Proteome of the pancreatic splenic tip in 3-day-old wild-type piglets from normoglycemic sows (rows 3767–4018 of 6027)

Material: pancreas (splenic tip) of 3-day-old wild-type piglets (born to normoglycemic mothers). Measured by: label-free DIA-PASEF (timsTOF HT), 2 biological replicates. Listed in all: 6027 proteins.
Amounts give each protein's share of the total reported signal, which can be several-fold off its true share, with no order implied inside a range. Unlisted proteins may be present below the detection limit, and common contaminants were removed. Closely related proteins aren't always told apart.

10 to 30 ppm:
A0A286ZN89 PDZ domain-containing protein
ABHD17A Abhydrolase domain containing 17A, depalmitoylase [F1SDH7]
ACAP2 Arf-GAP with coiled-coil, ANK repeat and PH domain-containing protein [A0A481BXN1]
AFG2B AFG2 AAA ATPase homolog B [A0A287BG18]
AFMID Kynurenine formamidase [A0A287B5F1]
ANKS1A Ankyrin repeat and sterile alpha motif domain containing 1A [A0A5G2QPU6]
ANO10 Anoctamin [F1SRD2]
ARHGAP32 Rho GTPase activating protein 32 [A0A287AUV8]
ARHGAP5 Rho GTPase activating protein 5 [I3LD06]
ARHGEF16 Rho guanine nucleotide exchange factor 16 [I3LKZ2]
ARL6IP4 ADP-ribosylation factor-like protein 6-interacting protein 4 [A0A287AL31]
ARMH3 Armadillo like helical domain containing 3 [A0A4X1TW20]
ASCC2 Activating signal cointegrator 1 complex subunit 2 [A0A286ZQL9]
ATG4B Cysteine protease [A0A5G2Q8U4]
ATP11B Phospholipid-transporting ATPase [A0A287B7S6]
ATP11C Phospholipid-transporting ATPase [A0A286ZST4]
ATP2C1 Calcium-transporting ATPase [A0A5G2R3R7]
BDH1 D-beta-hydroxybutyrate dehydrogenase, mitochondrial [F1SQX8]
BIN1 Bridging integrator 1 [A0A286ZWH1]
BRAF non-specific serine/threonine protein kinase [A0A286ZJW4]
BRI3BP BRI3 binding protein [A0A287ATJ5]
C1H9orf78 Chromosome 1 C9orf78 homolog [F1RQE0]
C3H7orf50 Chromosome 3 C7orf50 homolog [A0A5G2R8C4]
C5 Complement C5 [A0A286ZKB4]
C6H1orf122 Chromosome 6 C1orf122 homolog [A0A287B674]
CADPS2 Calcium dependent secretion activator 2 [A0A286ZV99]
CASC3 Protein CASC3 [F1RXC7]
CBR4 3-ketoacyl-[acyl-carrier-protein] reductase beta subunit [F1RIX8]
CCNY Cyclin Y [A0A287BRS3]
CCNYL1 Cyclin-Y-like protein 1 isoform 3 [I3L5S3]
CCPG1 Cell cycle progression 1 [A0A287ABM8]
CHMP2B Charged multivesicular body protein 2B [A0A287A1F6]
CLIP1 CAP-Gly domain containing linker protein 1 [F1REW5]
CLPB ClpB family mitochondrial disaggregase [A0A286ZU72]
CNNM4 Metal transporter [F1STC6]
CPT1B Carnitine O-palmitoyltransferase 1, muscle isoform [Q8HY46]
CRMP1 Collapsin response mediator protein 1 [I3LEA3]
CTDSPL2 CTD small phosphatase like 2 [A0A4X1V8N9]
CYP27A1 Cytochrome P450 family 27 subfamily A member 1 [F1SRX1]
DAAM1 Dishevelled associated activator of morphosis 1 [A0A287A7V4]
DCAF13 DDB1- and CUL4-associated factor 13 [F1S1E1]
DCAF5 DDB1 and CUL4 associated factor 5 [A0A287BI06]
DERL2 Derlin [A0A286ZJW9]
DHX57 DEAH (Asp-Glu-Ala-Asp/His) box polypeptide 57 [I3LRK0]
DMAC2L ATP synthase subunit s, mitochondrial isoform X1 [A0A286ZRY7]
DNAJC19 Mitochondrial import inner membrane translocase subunit TIM14 [A0A5G2QHE0]
DNAJC25 DnaJ homolog subfamily C member 25 [F1SNC5]
DOCK9 Dedicator of cytokinesis 9 [A0A287AVY9]
DPAGT1 UDP-N-acetylglucosamine--dolichyl-phosphate N-acetylglucosaminephosphotransferase [A0A8W4FH66]
ECM1 Extracellular matrix protein 1 [A0A287BHL7]
ECSIT Evolutionarily conserved signaling intermediate in Toll pathway, mitochondrial [A0A5G2R1W8]
EDEM1 alpha-1,2-Mannosidase [A0A8W4FK29]
ELOA Elongin-A [A0A5G2REP0]
ELP4 Elongator complex protein 4 [F1SGP7]
EMC9 ER membrane protein complex subunit 9 [F1SGM2]
EP300 histone acetyltransferase [A0A8W4FCE1]
EPB41L5 Band 4.1-like protein 5 [A0A287A2Z5]
ESF1 ESF1 nucleolar pre-rRNA processing protein homolog [F1SBJ2]
ETV6 ETS variant transcription factor 6 [A0A286ZXR2]
FAM107B Family with sequence similarity 107 member B [A0A287B8I3]
FASTKD5 FAST kinase domains 5 [A0A5G2QXE0]
FBXO4 F-box only protein 4 [A0A480JTG0]
FHIP1B FHF complex subunit HOOK-interacting protein 1B [A0A5K1VS40]
FNDC3B Fibronectin type III domain containing 3B [A0A287AMQ3]
FOXA2 Forkhead box A2 [F1SAU0]
FUCA2 Alpha-L-fucosidase [A0A5G2R599]
GALNT1 Polypeptide N-acetylgalactosaminyltransferase [F1SAI6]
GAN Gigaxonin [A0A5G2QGY3]
GBA2 Non-lysosomal glucosylceramidase [F1STB6]
GMPR GMP reductase [F1RUJ4]
GPAA1 Glycosylphosphatidylinositol anchor attachment 1 [F1RSN2]
GPRC5C G protein-coupled receptor class C group 5 member C [A0A286ZX63]
GRSF1 G-rich RNA sequence binding factor 1 [F1RUP2]
GTF3C4 Ral transcription factor IIIC subunit 4 [A0A8W4FJ34]
GYS1 Glycogen [starch] synthase [A0A4X1VYT0]
HDAC6 Histone deacetylase 6 [A0A286ZT11]
HDHD3 Haloacid dehalogenase-like hydrolase domain-containing protein 3 [A0A287A5Y1]
HERC4 HECT and RLD domain containing E3 ubiquitin protein ligase 4 [A0A481B9G9]
HINT3 Adenosine 5'-monophosphoramidase HINT3 [A0A8D0XGE2]
HMBOX1 Homeobox containing 1 [A0A287AMR0]
HMOX1 Heme oxygenase 1 [P32394]
HNF1A HNF1 homeobox A [Q4PJJ8]
HOMER2 Homer scaffold protein 2 [A0A287B2S7]
HOOK3 Hook microtubule tethering protein 3 [A0A480K3A8]
HSD17B11 Estradiol 17-beta-dehydrogenase 11 [A0A4X1U1U3]
HSPA4L Heat shock protein family A (Hsp70) member 4 like [A0A286ZIK8]
IGF2 Insulin-like growth factor 2 [P23695]
INA Alpha-internexin [F1S847]
IRAK3 Interleukin 1 receptor associated kinase 3 [A0A5G2QF58]
IRF2BP2 Interferon regulatory factor 2 binding protein 2 [A0A287AKG8]
ITCH E3 ubiquitin-protein ligase [A0A8D1VEE4]
KPNA1 Importin subunit alpha [A0A5G2QTJ8]
LEMD3 Inner nuclear membrane protein Man1 isoform 1 [A0A0K1SB73]
LNX1 E3 ubiquitin-protein ligase LNX isoform X1 [A0A287BIK0]
LOC100525572 Ig-like domain-containing protein [A0A5G2QZG3]
LRRFIP2 Leucine-rich repeat flightless-interacting protein 2 [A0A287BH37]
LUC7L LUC7 like [A0A4X1UIT7]
LYRM4 LYR motif containing 4 [A0A287AUJ0]
LYRM7 Complex III assembly factor LYRM7 [A0A287ADQ4]
LYSMD3 LysM and putative peptidoglycan-binding domain-containing protein 3 [A0A4X1TE25]
MAP2K1 Dual specificity mitogen-activated protein kinase kinase 1 [A0A287BK75]
MAPK8 Stress-activated protein kinase JNK [A0A287BES1]
MATN4 Matrilin 4 [F1SDQ7]
MAX Protein max [A0A287AEL3]
MED18 Mediator of RNA polymerase II transcription subunit 18 [I3LR60]
MED20 Mediator of RNA polymerase II transcription subunit 20 [A0A286ZZU8]
MEPCE RNA methyltransferase [A0A480IT56]
MFSD10 Major facilitator superfamily domain containing 10 [A0A287BQE8]
MGP Matrix Gla protein [Q8MJ39]
MIB1 RING-type E3 ubiquitin transferase [A0A286ZXX8]
MINDY3 Ubiquitin carboxyl-terminal hydrolase MINDY [F1RW87]
MKRN2 E3 ubiquitin-protein ligase makorin-2 [A0A286ZRU8]
MLXIP MLX interacting protein [A0A480YSZ7]
MOCS2 Molybdopterin synthase sulfur carrier subunit [A0A8D1K8K1]
MOCS3 Adenylyltransferase and sulfurtransferase MOCS3 [A5GFZ6]
MORF4L2 Mortality factor 4-like protein 2 [K7GMX2]
MRPL13 39S ribosomal protein L13, mitochondrial [K7GP19]
MRPL24 Large ribosomal subunit protein uL24m [F1RHJ1]
MRPL28 Large ribosomal subunit protein bL28m [A0A286ZTW8]
MRPL41 Mitochondrial ribosomal protein L41 [A0A8D1F1K9]
MRPL48 39S ribosomal protein L48, mitochondrial [A0A480J9Z6]
MRPL58 Large ribosomal subunit protein mL62 [A0A286ZJR2]
MRPS2 Mitochondrial ribosomal protein S2 [F1S001]
MT-ND2 NADH-ubiquinone oxidoreductase chain 2 [O79875]
MTA3 Metastasis associated 1 family member 3 [I3LTS3]
MTHFD1L formate--tetrahydrofolate ligase [A0A5G2QYY1]
MTR Methionine synthase [F1RHM1]
NBEA Neurobeachin [A0A287BJF5]
NCAPG Non-SMC condensin I complex subunit G [A0A5G2QPQ4]
NCK1 Cytoplasmic protein [I3LP69]
NDUFAF3 NADH:ubiquinone oxidoreductase complex assembly factor 3 [F1SKI6]
NF2 NF2, moesin-ezrin-radixin like (MERLIN) tumor suppressor [A0A287A495]
NFATC2IP NFATC2-interacting protein [A0A287BF16]
NFS1 cysteine desulfurase [B6UV57]
NSA2 Ribosome biogenesis protein NSA2 homolog [A0A4X1SRK5]
NT5C3B 5'-nucleotidase [A0A286ZWM0]
NUBPL NUBP iron-sulfur cluster assembly factor, mitochondrial [A0A4X1T5Q9]
NUDCD3 NudC domain containing 3 [A0A287BST6]
NUMB Protein numb homolog [A0A4X1TR95]
NUP210 Nucleoporin 210 [F1SPG4]
NUP58 Nucleoporin 58 [A0A287AFZ0]
OSBPL2 Oxysterol-binding protein [A0A286ZQP4]
OXSM 3-oxoacyl-[acyl-carrier-protein] synthase, mitochondrial [F1RS43]
P4HA2 procollagen-proline 4-dioxygenase [I3L5Y0]
PALM Paralemmin-1 [Q2MJV8]
PALM2AKAP2 PALM2-AKAP2 fusion [A0A287AT38]
PALM3 Paralemmin 3 [A0A8W4F6C5]
PALS1 Protein PALS1 [F1SA41]
PANK4 4'-phosphopantetheine phosphatase [A0A286ZVD4]
PARP3 Poly [ADP-ribose] polymerase [A0A5G2RD58]
PBXIP1 PBX homeobox interacting protein 1 [A0A287BL58]
PCID2 PCI domain-containing protein 2 [A0A480KLG8]
PDLIM4 PDZ and LIM domain protein 4 [F1RJV5]
PFKFB2 6-phosphofructo-2-kinase/fructose-2,6-bisphosphatase 2 [A0A4X1UKN2]
PHAX Phosphorylated adapter RNA export protein [A0A286ZSR2]
PHYKPL 5-phosphohydroxy-L-lysine phospho-lyase [A0A287BCJ7]
PIAS2 Protein inhibitor of activated STAT 2 [A0A287AP61]
PIP4K2B Phosphatidylinositol-5-phosphate 4-kinase type 2 beta [A0A286ZQ65]
PLCB1 1-phosphatidylinositol 4,5-bisphosphate phosphodiesterase [A0A480K9S0]
PLEKHA6 Pleckstrin homology domain containing A6 [A0A5G2RE29]
PLEKHA7 Pleckstrin homology domain containing A7 [A0A287ACE1]
PMS1 PMS1 homolog 1, mismatch repair system component [A0A287BFI9]
PNO1 RNA-binding protein PNO1 [A0A287B6J3]
POLR3A DNA-directed RNA polymerase subunit [F1S2E6]
PPIF Peptidyl-prolyl cis-trans isomerase [F1S2E3]
PPIL2 Peptidylprolyl isomerase like 2 [A0A287AZ42]
PPM1A Protein phosphatase 1A [A0A286ZNX8]
PPOX Protoporphyrinogen oxidase [F1S197]
PPP1R10 Serine/threonine-protein phosphatase 1 regulatory subunit 10 [Q767K9]
PPP1R8 Protein phosphatase 1 regulatory subunit 8 [A0A8D0NCR9]
PSMB10 Proteasome subunit beta [A0A287BRV0]
PYGB Alpha-1,4 glucan phosphorylase [A0A287AL55]
RAB2B RAB2B, member RAS onco family [F1S8J6]
RAB4B Ras-related protein Rab-4 [A0A5G2QAU2]
RAP2A Ras-related protein Rap-2a [Q06AU2]
RARRES2 Retinoic acid receptor responder protein 2 [A0A287B850]
RARS2 arginine--tRNA ligase [A0A8D1NS21]
RBM8A RNA-binding protein 8A [A0A287BSF2]
RDH13 Retinol dehydrogenase 13 [A0A286ZWN9]
RDH14 Retinol dehydrogenase 14 [F1SCT9]
RECQL ATP-dependent DNA helicase [A0A287BGJ9]
REPS1 RALBP1 associated Eps domain containing 1 [A0A5G2QRG8]
REPS2 RALBP1 associated Eps domain containing 2 [A0A5G2R757]
RIOK1 Serine/threonine-protein kinase RIO1 [A0A287A9Y2]
RIPK2 Receptor-interacting serine/threonine-protein kinase 2 [K7GL70]
RIPK3 non-specific serine/threonine protein kinase [F1SGQ6]
ROCK1 Rho-associated protein kinase [A0A5G2QIS7]
RPAP1 RNA polymerase II associated protein 1 [A0A287AIU1]
RPS6KA1 Ribosomal protein S6 kinase [A0A287BHE2]
RRAS2 Ras-related protein R-Ras2 [A0A287A328]
RTF1 RTF1 homolog, Paf1/RNA polymerase II complex component [A0A5G2RBY6]
S100A9 Protein S100-A9 [K7GME6]
SARS2 serine--tRNA ligase [F1RI32]
SAT2 Thialysine N-epsilon-acetyltransferase [Q7PCJ9]
SCRN1 Secernin 1 [A0A287B8Z9]
SCRN3 Secernin 3 [A0A8D1VMH1]
SIGIRR Single Ig and TIR domain containing [A0A8W4FPH1]
SLAIN2 SLAIN motif family member 2 [A0A5G2QXA0]
SLC27A3 long-chain-fatty-acid--CoA ligase [F1SFW5]
SLC35B3 Adenosine 3'-phospho 5'-phosphosulfate transporter 2 [A0A287A9F6]
SLC38A3 Sodium-coupled neutral amino acid transporter 3 isoform X1 [A0A4X1SL32]
SMAD4 Mothers against decapentaplegic homolog 4 [Q9GKQ9]
SMARCAD1 SWI/SNF-related matrix-associated actin-dependent regulator of chromatin subfamily A containing DEAD/H box 1 [A0A286ZKS9]
SMPD2 sphingomyelin phosphodiesterase [F1RSY4]
SP1 Sp1 transcription factor [A0A286ZZJ6]
SQSTM1 Sequestosome 1 [A0A287BLE1]
STAG1 Cohesin subunit SA [A0A5G2R592]
STAMBP STAM binding protein [A0A480ENI7]
STEEP1 STING ER exit protein [A0A4X1W7J2]
STK38L Serine/threonine kinase 38 like [I3LN61]
STK39 non-specific serine/threonine protein kinase [A0A5G2QZU5]
STRN4 Striatin 4 [F1RM09]
STX4 Syntaxin 4 [A0A4X1TJZ6]
STXBP1 Syntaxin-binding protein 1 [F1RS11]
SUPV3L1 ATP-dependent RNA helicase SUPV3L1, mitochondrial [F1SUG1]
SURF6 Surfeit 6 [A0A287B433]
TBRG4 FAST kinase domain-containing protein 4 [Q7YS91]
TCEAL2 Transcription elongation factor A protein-like 4 [A0A287A057]
TCF25 Transcription factor 25 [A0A5G2RCD6]
TDRD3 Tudor domain-containing protein 3 [A0A480PRD9]
TFIP11 Tuftelin-interacting protein 11 [Q06AK6]
TIMM22 Mitochondrial import inner membrane translocase subunit TIM22 [A0A287AMP9]
TIMM29 Translocase of inner mitochondrial membrane 29 [A0A8W4FA08]
TK1 Thymidine kinase [A0A286ZID2]
TLE3 TLE family member 3, transcriptional corepressor [F1SIT5]
TMEM131 Transmembrane protein 131 [A0A287BA74]
TMEM87A Transmembrane protein 87A [A0A287B758]
TMPRSS4 Transmembrane serine protease 4 [A0A4X1STB8]
TMTC3 dolichyl-phosphate-mannose--protein mannosyltransferase [A0A286ZI70]
TOX4 TOX high mobility group box family member 4 [I3LAV9]
TRADD Tumor necrosis factor receptor type 1-associated DEATH domain protein [A0A287BPE4]
TRAPPC13 Trafficking protein particle complex subunit 13 [A0A8D1L552]
TRMT6 tRNA (adenine(58)-N(1))-methyltransferase non-catalytic subunit TRM6 [F1SBM2]
TRMT61A tRNA (adenine(58)-N(1))-methyltransferase catalytic subunit TRMT61A [A0A287BGP5]
TSEN15 tRNA splicing endonuclease subunit 15 [A0A287ADG9]
TSEN54 tRNA splicing endonuclease subunit 54 [A0A287A2T3]
TSPAN6 Tetraspanin 6 [A0A4X1W5X8]
TTC4 Tetratricopeptide repeat domain 4 [A0A287BLM8]
UNG Uracil-DNA glycosylase [A0A287B576]
USP34 Ubiquitin specific peptidase 34 [A0A287AGL1]
VCPIP1 ubiquitinyl hydrolase 1 [F1RTZ5]
WASHC3 WASH complex subunit 3 [A0A4X1T5A1]
WDR37 WD repeat-containing protein 37 [A0A286ZZ41]
WDR48 WD repeat-containing protein 48 [A0A5G2R3A9]
WDR91 WD repeat-containing protein 91 [F1SNI1]
WIPF2 WAS/WASL-interacting protein family member 2 [F1RXC5]
ZC3H7B Zinc finger CCCH domain-containing protein 7B [A0A287AGX7]
ZCCHC10 Zinc finger CCHC domain-containing protein 10 [I3LQB7]
ZCCHC3 Zinc finger CCHC-type containing 3 [A0A8W4FAL6]
ZFPM1 Zinc finger protein, FOG family member 1 [A0A287B0B6]
ZMYND8 Zinc finger MYND-type containing 8 [A0A5G2R6T9]
ZNF622 Zinc finger protein 622 [F1SRM2]